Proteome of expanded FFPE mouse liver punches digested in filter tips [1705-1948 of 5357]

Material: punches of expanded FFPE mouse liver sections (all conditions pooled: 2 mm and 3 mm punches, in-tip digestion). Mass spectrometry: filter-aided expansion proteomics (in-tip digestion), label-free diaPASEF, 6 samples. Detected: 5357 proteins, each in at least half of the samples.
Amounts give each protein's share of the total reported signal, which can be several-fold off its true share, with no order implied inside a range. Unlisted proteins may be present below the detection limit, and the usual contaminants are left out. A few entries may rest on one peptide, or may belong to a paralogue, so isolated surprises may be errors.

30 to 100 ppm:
* ATP-binding cassette sub-family B member 6 (Abcb6)
* ATP-binding cassette sub-family F member 2 (Abcf2)
* Acyl-coenzyme A amino acid N-acyltransferase 1 (Acnat1)
* Cytosolic acyl coenzyme A thioester hydrolase (Acot7)
* Afadin (Afdn)
* Mitochondrial inner membrane m-AAA protease component AFG3L1 (Afg3l1)
* Acylglycerol kinase, mitochondrial (Agk)
* Aminoacyl tRNA synthase complex-interacting multifunctional protein 1 (Aimp1)
* Dolichyl-phosphate beta-glucosyltransferase (Alg5)
* AP-1 complex subunit gamma-1 (Ap1g1)
* AP-1 complex subunit sigma-1A (Ap1s1)
* Rho guanine nucleotide exchange factor 12 (Arhgef12)
* ADP-ribosylation factor-like protein 6-interacting protein 1 (Arl6ip1)
* Armadillo repeat-containing protein 1 (Armc1)
* Tether containing UBX domain for GLUT4 (Aspscr1)
* Ubiquitin-like-conjugating enzyme ATG3 (Atg3)
* V-type proton ATPase subunit H (Atp6v1h)
* Zinc-alpha-2-glycoprotein (Azgp1)
* Large proline-rich protein BAG6 (Bag6)
* Transcription factor BTF3 homolog 4 (Btf3l4)
* Calcium-binding protein 39 (Cab39)
* Calcium-binding protein 39-like (Cab39l)
* Calcium-regulated heat stable protein 1 (Carhsp1)
* Caspase-6 (Casp6)
* Caspase-8 (Casp8)
* Coiled-coil domain-containing protein 25 (Ccdc25)
* Mitochondrial potassium channel (Ccdc51)
* ADP-ribosyl cyclase/cyclic ADP-ribose hydrolase 1 (Cd38)
* CDP-diacylglycerol--inositol 3-phosphatidyltransferase (Cdipt)
* Protein CDV3 (Cdv3)
* Carboxylesterase 1C (Ces1c)
* Cysteine and histidine-rich domain-containing protein 1 (Chordc1)
* Clathrin interactor 1 (Clint1)
* Mitochondrial disaggregase (Clpb)
* Putative lipid scramblase CLPTM1 (Clptm1)
* COP9 signalosome complex subunit 2 (Cops2)
* COP9 signalosome complex subunit 5 (Cops5)
* COP9 signalosome complex subunit 6 (Cops6)
* NADPH-dependent 3-demethoxyubiquinone 3-hydroxylase, mitochondrial (Coq7)
* Coronin-1A (Coro1a)
* Coronin-7 (Coro7)
* Src substrate cortactin (Cttn)
* Cullin-2 (Cul2)
* Small ribosomal subunit protein mS29 (Dap3)
* Dynactin subunit 4 (Dctn4)
* Nucleolar RNA helicase 2 (Ddx21)
* Protein DEK (Dek)
* Density-regulated protein (Denr)
* DEP domain-containing mTOR-interacting protein (Deptor)
* Dehydrogenase/reductase SDR family member 7B (Dhrs7b)
* Protein diaphanous homolog 1 (Diaph1)
* Disks large homolog 1 (Dlg1)
* Dipeptidyl peptidase 2 (Dpp7)
* Desmoglein-2 (Dsg2)
* Thymidylate kinase (Dtymk)
* Enhancer of mRNA-decapping protein 4 (Edc4)
* Endothelial differentiation-related factor 1 (Edf1)
* Eukaryotic translation initiation factor 2 subunit 2 (Eif2s2)
* Eukaryotic translation initiation factor 4 gamma 2 (Eif4g2)
* Eukaryotic translation initiation factor 5B (Eif5b)
* Elongin-B (Elob)
* Elongator complex protein 3 (Elp3)
* EMILIN-1 (Emilin1)
* Protein 4.1 (Epb41)
* GTPase ERas (Eras)
* ERO1-like protein alpha (Ero1a)
* Extended synaptotagmin-1 (Esyt1)
* Acyl-CoA (8-3)-desaturase (Fads1)
* F-BAR domain only protein 2 (Fcho2)
* Fibroblast growth factor receptor 1 (Fgfr1)
* FAD synthase (Flad1)
* Flotillin-1 (Flot1)
* Far upstream element-binding protein 1 (Fubp1)
* Phospholemman (Fxyd1)
* Ras GTPase-activating protein-binding protein 2 (G3bp2)
* Cyclin-G-associated kinase (Gak)
* Growth arrest-specific protein 2 (Gas2)
* FAD-linked sulfhydryl oxidase ALR (Gfer)
* GTPase IMAP family member 4 (Gimap4)
* Glutaredoxin-1 (Glrx)
* Glutaredoxin-3 (Glrx3)
* Golgi reassembly-stacking protein 2 (Gorasp2)
* Growth factor receptor-bound protein 2 (Grb2)
* Glutathione S-transferase Mu 7 (Gstm7)
* High mobility group nucleosome-binding domain-containing protein 5 (Hmgn5)
* Histamine N-methyltransferase (Hnmt)
* Heterogeneous nuclear ribonucleoprotein A0 (Hnrnpa0)
* Heterogeneous nuclear ribonucleoprotein H2 (Hnrnph2)
* Protein Hook homolog 3 (Hook3)
* 15-hydroxyprostaglandin dehydrogenase [NAD(+)] (Hpgd)
* 3-keto-steroid reductase/17-beta-hydroxysteroid dehydrogenase 7 (Hsd17b7)
* Heat shock 70 kDa protein 4L (Hspa4l)
* Interferon-induced 35 kDa protein homolog (Ifi35)
* Inositol monophosphatase 1 (Impa1)
* IST1 homolog (Ist1)
* KICSTOR complex protein ITFG2 (Itfg2)
* Integrin alpha-5 (Itga5)
* Inter-alpha-trypsin inhibitor heavy chain H2 (Itih2)
* GTPase KRas (Kras)
* La-related protein 1 (Larp1)
* LETM1 domain-containing protein 1 (Letmd1)
* Galectin-8 (Lgals8)
* Lipoma-preferred partner homolog (Lpp)
* U6 snRNA-associated Sm-like protein LSm2 (Lsm2)
* Lymphocyte-specific protein 1 (Lsp1)
* Lysophospholipase-like protein 1 (Lyplal1)
* LYR motif-containing protein 4 (Lyrm4)
* Cation-dependent mannose-6-phosphate receptor (M6pr)
* Protein mago nashi homolog (Magoh)
* Mannosyl-oligosaccharide 1,2-alpha-mannosidase IA (Man1a1)
* Malignant T-cell-amplified sequence 1 (Mcts1)
* Carbohydrate-responsive element-binding protein (Mlxipl)
* Molybdenum cofactor sulfurase (Mocos)
* Large ribosomal subunit protein uL10m (Mrpl10)
* Large ribosomal subunit protein bL12m (Mrpl12)
* Large ribosomal subunit protein mL38 (Mrpl38)
* Large ribosomal subunit protein uL4m (Mrpl4)
* Large ribosomal subunit protein mL50 (Mrpl50)
* Large ribosomal subunit protein bL9m (Mrpl9)
* Small ribosomal subunit protein mS23 (Mrps23)
* Ribosome-recycling factor, mitochondrial (Mrrf)
* Cytochrome c oxidase subunit 3 (mt-Co3)
* S-methyl-5'-thioadenosine phosphorylase (Mtap)
* Serine/threonine-protein kinase mTOR (Mtor)
* Metaxin-2 (Mtx2)
* Myeloid-derived growth factor (Mydgf)
* N-alpha-acetyltransferase 50 (Naa50)
* N-acetyl-D-glucosamine kinase (Nagk)
* ATP-dependent (S)-NAD(P)H-hydrate dehydratase (Naxd)
* NADH dehydrogenase [ubiquinone] 1 alpha subcomplex subunit 5 (Ndufa5)
* Protein arginine methyltransferase NDUFAF7, mitochondrial (Ndufaf7)
* NADH dehydrogenase [ubiquinone] 1 beta subcomplex subunit 1 (Ndufb1)
* Protein NipSnap homolog 2 (Nipsnap2)
* N-myc-interactor (Nmi)
* NPC intracellular cholesterol transporter 2 (Npc2)
* Mitochondrial coenzyme A diphosphatase NUDT8 (Nudt8)
* Protein numb homolog (Numb)
* Protein odr-4 homolog (Odr4)
* UDP-N-acetylglucosamine--peptide N-acetylglucosaminyltransferase 110 kDa subunit (Ogt)
* 3-oxoacyl-[acyl-carrier-protein] synthase, mitochondrial (Oxsm)
* Serine/threonine-protein kinase OSR1 (Oxsr1)
* Protein PALS2 (Pals2)
* Programmed cell death protein 4 (Pdcd4)
* PDZ and LIM domain protein 5 (Pdlim5)
* Pyridoxal-dependent decarboxylase domain-containing protein 1 (Pdxdc1)
* Peroxisomal membrane protein PEX14 (Pex14)
* Peroxisomal biogenesis factor 3 (Pex3)
* Phosphatidylinositol transfer protein alpha isoform (Pitpna)
* Phosphatidylinositol transfer protein beta isoform (Pitpnb)
* Phospholipase B-like 1 (Plbd1)
* Perilipin-3 (Plin3)
* Serum paraoxonase/arylesterase 2 (Pon2)
* Protein phosphatase 1G (Ppm1g)
* Protein phosphatase 1H (Ppm1h)
* Protein phosphatase 3 catalytic subunit alpha (Ppp3ca)
* Palmitoyl-protein thioesterase 1 (Ppt1)
* cAMP-dependent protein kinase catalytic subunit beta (Prkacb)
* cAMP-dependent protein kinase type I-alpha regulatory subunit (Prkar1a)
* cAMP-dependent protein kinase type II-alpha regulatory subunit (Prkar2a)
* 26S proteasome non-ATPase regulatory subunit 9 (Psmd9)
* Transcriptional regulator protein Pur-beta (Purb)
* Peroxisomal membrane protein 2 (Pxmp2)
* Peroxisomal membrane protein 4 (Pxmp4)
* Ras-related protein Rab-18 (Rab18)
* Ras-related protein Rab-21 (Rab21)
* Ras-related protein Rab-43 (Rab43)
* Ras-related protein Rab-5A (Rab5a)
* RNA-binding protein 14 (Rbm14)
* Transcription factor p65 (Rela)
* Antiviral innate immune response receptor RIG-I (Rigi)
* Pseudouridylate synthase RPUSD4, mitochondrial (Rpusd4)
* Ras-related protein R-Ras (Rras)
* RuvB-like 1 (Ruvbl1)
* Protein S100-A9 (S100a9)
* Secretory carrier-associated membrane protein 3 (Scamp3)
* Lysosome membrane protein 2 (Scarb2)
* Signal peptidase complex catalytic subunit SEC11A (Sec11a)
* Septin-10 (Septin10)
* Septin-11 (Septin11)
* Septin-2 (Septin2)
* Leukocyte elastase inhibitor A (Serpinb1a)
* Alpha-2-antiplasmin (Serpinf2)
* Histone-lysine N-methyltransferase SETDB2 (Setdb2)
* Splicing factor 3B subunit 3 (Sf3b3)
* NAD-dependent protein deacetylase sirtuin-2 (Sirt2)
* Solute carrier family 15 member 4 (Slc15a4)
* Mitochondrial 2-oxodicarboxylate carrier (Slc25a21)
* Mitochondrial adenyl nucleotide antiporter SLC25A24 (Slc25a24)
* Mitochondrial adenyl nucleotide antiporter SLC25A25 (Slc25a25)
* Sulfate anion transporter 1 (Slc26a1)
* UDP-N-acetylglucosamine transporter (Slc35a3)
* Zinc transporter SLC39A7 (Slc39a7)
* Cationic amino acid transporter 2 (Slc7a2)
* U5 small nuclear ribonucleoprotein 200 kDa helicase (Snrnp200)
* Small nuclear ribonucleoprotein Sm D2 (Snrpd2)
* Small nuclear ribonucleoprotein G (Snrpg)
* NHP2-like protein 1 (Snu13)
* Sorting nexin-6 (Snx6)
* Sterol O-acyltransferase 2 (Soat2)
* SPRY domain-containing protein 4 (Spryd4)
* Lupus La protein homolog (Ssb)
* Single-stranded DNA-binding protein, mitochondrial (Ssbp1)
* Signal transducer and activator of transcription 1 (Stat1)
* Syntaxin-18 (Stx18)
* Antigen peptide transporter 1 (Tap1)
* Tapasin (Tapbp)
* Threonine--tRNA ligase, mitochondrial (Tars2)
* Protein TASOR (Tasor)
* Tubulin-folding cofactor B (Tbcb)
* Transducin beta-like protein 2 (Tbl2)
* FAST kinase domain-containing protein 4 (Tbrg4)
* Thyroid hormone receptor-associated protein 3 (Thrap3)
* Nucleolysin TIAR (Tial1)
* Mitochondrial import inner membrane translocase subunit TIM50 (Timm50)
* Mitochondrial import inner membrane translocase subunit Tim9 (Timm9)
* Tight junction protein 1 (Tjp1)
* Transmembrane 9 superfamily member 3 (Tm9sf3)
* Transmembrane protein 11, mitochondrial (Tmem11)
* Transmembrane protein 126A (Tmem126a)
* Thioredoxin-related transmembrane protein 2 (Tmx2)
* Protein disulfide-isomerase TMX3 (Tmx3)
* Transportin-1 (Tnpo1)
* Tropomyosin alpha-4 chain (Tpm4)
* Nucleoprotein TPR (Tpr)
* Titin (Ttn)
* Tubulin beta-6 chain (Tubb6)
* SUMO-activating enzyme subunit 2 (Uba2)
* NEDD8-conjugating enzyme Ubc12 (Ube2m)
* Ubiquitin-conjugating enzyme E2 variant 1 (Ube2v1)
* Ubiquitin carboxyl-terminal hydrolase isozyme L5 (Uchl5)
* Protein VAC14 homolog (Vac14)
* Vacuolar protein sorting-associated protein 26A (Vps26a)
* Vacuolar protein sorting-associated protein 26B (Vps26b)
* Vitronectin (Vtn)
* Tryptophan--tRNA ligase, cytoplasmic (Wars1)
* WASH complex subunit 4 (Washc4)
* WW domain-binding protein 2 (Wbp2)
* WD repeat-containing protein 75 (Wdr75)
* WD repeat-containing protein 76 (Wdr76)
* Xaa-Pro aminopeptidase 1 (Xpnpep1)
* Xaa-Pro aminopeptidase 3 (Xpnpep3)
* Exportin-1 (Xpo1)
* Exportin-7 (Xpo7)
* Tyrosine--tRNA ligase, mitochondrial (Yars2)